# RHTO_06386 (NADH-ubiquinone oxidoreductase), Rhodotorula toruloides [M7WUW8]

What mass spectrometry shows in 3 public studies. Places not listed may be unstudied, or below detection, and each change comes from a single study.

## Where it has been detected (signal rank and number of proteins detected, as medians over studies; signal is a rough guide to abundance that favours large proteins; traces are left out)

• cultured cells | rank 870 of 2800 (3 studies, 500 to 910)

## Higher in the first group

• 120 h stationary phase vs 48 h exponential phase, in Rhodotorula toruloides cells grown on xylose in batch bioreactors: 2× (n=3)
• 168 h late stationary phase vs 48 h exponential phase, in Rhodotorula toruloides cells grown on xylose in batch bioreactors: 1.8× (n=3)